## Peroxidase 69 (PER69) in Arabidopsis thaliana [Q96511]

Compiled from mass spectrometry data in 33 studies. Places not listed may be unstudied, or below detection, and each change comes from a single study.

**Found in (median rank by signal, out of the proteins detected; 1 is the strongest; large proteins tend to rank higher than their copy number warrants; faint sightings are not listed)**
- root | rank 260 of 4800 (7 studies, 49 to 750)
- shoot | rank 750 of 6100 (2 studies, 260 to 1200)
- seedling | rank 710 of 3900 (18 studies, middle half 410 to 1000)
- seedling (Arabidopsis thaliana with Actinacidiphila bryophytorum) | rank 790 of 2400 (1 study)
- seedling (Arabidopsis thaliana with Actinacidiphila cocklensis) | rank 810 of 2400 (1 study)
- whole plant | rank 1200 of 4600 (3 studies, 1100 to 1700)

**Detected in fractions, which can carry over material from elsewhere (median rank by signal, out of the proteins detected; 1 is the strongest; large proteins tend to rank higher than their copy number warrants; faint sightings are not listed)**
- root, plasma membrane | rank 330 of 4800 (1 study)

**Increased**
- 10 mM KNO3 vs 1 mM KNO3, in Col-0 wild type [roots of 11-day-old Arabidopsis thaliana seedlings]: 2.5× (n=4)
- 10 mM KNO3 vs 1 mM KNO3, in nlp7 mutant [roots of 11-day-old Arabidopsis thaliana seedlings]: 2.4× (n=4)
- 10 mM KNO3 vs 1 mM KNO3, in anac mutant [roots of 11-day-old Arabidopsis thaliana seedlings]: 2.3× (n=3)
- 48 h vs 26 h after imbibition [seeds of Arabidopsis thaliana Col-0]: 10× (n=3)
- imbibed (48 h) vs after-ripened seeds, monosomal fraction [seeds of Arabidopsis thaliana accession Col-0]: quantified only in Col IM mono (n=3)
- gun1-101 clpc1 double mutant (20 days) vs wild type (11 days) [seedlings of Arabidopsis thaliana Col-0]: quantified only in gun1 clpc1 double (n=3)
- lon1-1 mutant vs wild type Col-0 [8-day-old dark-grown seedlings of Arabidopsis thaliana]: 2× (n=3)
- var1-1 mutant vs wild type, under cold stress at 12 °C [whole Arabidopsis thaliana plants]: 1.9× (n=3)

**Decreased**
- Cvi-0 vs Col-0, imbibed seeds, monosomal fraction [seeds of Arabidopsis thaliana accession Cvi-0 vs seeds of Arabidopsis thaliana accession Col-0]: 15× (n=3)
- Cvi-0 vs Col-0, imbibed seeds, polysomal fraction [seeds of Arabidopsis thaliana accession Cvi-0 vs seeds of Arabidopsis thaliana accession Col-0]: 27× (n=3)
- 96 h white light vs 0 h (etiolated) [whole seedlings of Arabidopsis thaliana Col-0 grown 3 days in the dark]: 2.1× (n=3)
- rof1 rof2 double mutant vs wild type, both at 22 °C [rof1 rof2 double mutant Arabidopsis thaliana seedlings vs wild-type Arabidopsis thaliana seedlings]: 2.4× (n=3)
- rof1 rof2 double mutant vs wild type, both after heat acclimation at 37 °C [rof1 rof2 double mutant Arabidopsis thaliana seedlings vs wild-type Arabidopsis thaliana seedlings]: 2.2× (n=3)
- nitrogen starvation vs control with nitrogen [Arabidopsis thaliana Col-0 plants]: 2.6× (n=4)
- nitrogen starvation vs control with nitrogen, in atg5 knockout [Arabidopsis thaliana plants]: 3.4× (n=4)
- nitrogen starvation vs control with nitrogen, in atg7 knockout [Arabidopsis thaliana plants]: 7× (n=4)
- nitrogen starvation vs control with nitrogen, in atg8 nine-gene mutant [Arabidopsis thaliana plants]: 9.5× (n=4)

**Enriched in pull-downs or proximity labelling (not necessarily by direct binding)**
- ACINUS-TurboID vs TurboID-YFP control [streptavidin pull-downs from 10-day-old Arabidopsis thaliana seedlings]: 4.7× (n=3)
- AHA-labelled click enrichment vs no-AHA control [click-enriched newly synthesized proteins from Arabidopsis thaliana seedlings]: 2.1× (n=4)